# Kcnj16 (Inward rectifier potassium channel 16) in Mus musculus

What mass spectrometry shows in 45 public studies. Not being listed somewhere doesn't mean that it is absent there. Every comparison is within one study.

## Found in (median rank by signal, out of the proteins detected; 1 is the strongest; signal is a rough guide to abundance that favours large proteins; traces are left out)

- kidney tubules: no. 2400 of 6100 (2 studies, 2000 to 2700)
- kidney: no. 2700 of 5800 (15 studies, middle half 2400 to 3100)
- splenic red pulp macrophages: no. 3100 of 6400 (1 study)
- gastric epithelial cells: no. 2600 of 4400 (1 study)
- hypothalamus: no. 3500 of 6700 (4 studies, 2400 to 4800)
- glomerulus: no. 2900 of 4200 (1 study)
- astrocytes: no. 3600 of 6200 (1 study)
- cerebral cortex: no. 3900 of 6900 (2 studies, 3400 to 4400)
- cerebellum: no. 3900 of 6500 (2 studies, 3300 to 4600)
- hippocampus: no. 4300 of 7800 (2 studies, 3500 to 5100)
- thalamus: no. 4600 of 8800 (1 study)
- liver: no. 3800 of 5700 (3 studies, 730 to 4600)
- kidney glomerulus: no. 4700 of 8800 (1 study)
- forebrain: no. 4500 of 7600 (1 study)
- brain: no. 4900 of 7600 (7 studies, 3000 to 6400)
- striatum: no. 5400 of 7800 (1 study)
- glomeruli: no. 6700 of 9700 (1 study)

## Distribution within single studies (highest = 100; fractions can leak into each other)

- kidney 100, brain 48, liver 27
- kidney 100, brain 39, liver 37

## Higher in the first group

- kidney of C57BL/6J mice; 4 weeks vs 1 week of age: 3.2× (n=10)

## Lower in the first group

- hippocampus of adult male C57BL/6N mice; pilocarpine-induced status epilepticus vs mock treatment, both 24 h after, diazepam given to both: 1.3× (n=4)

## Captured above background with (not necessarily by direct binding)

- anti-FLAG pull-downs from hippocampus of P150 mice; PSD95-FLAG pull-down vs no-FLAG control: quantified only in P150 hippocampus WT (n=3)

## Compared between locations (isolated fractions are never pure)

- Mus musculus; dorsal spinal cord vs dorsal root ganglia: quantified only in Spinal cord (n=6)
- Mus musculus; kidney vs brain: 2× higher (n=2)
- Mus musculus; kidney vs brain: 2.5× higher (n=2)
- Mus musculus nuclear extract; kidney vs liver, ZT10: quantified only in Kidney ZT10 (n=3)

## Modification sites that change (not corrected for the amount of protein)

- S374 phosphorylation (Q9Z307): cortex of 4-6 week-old mice; TrkC D240A;D242A knock-in vs wild type: 1.3× higher (n=4)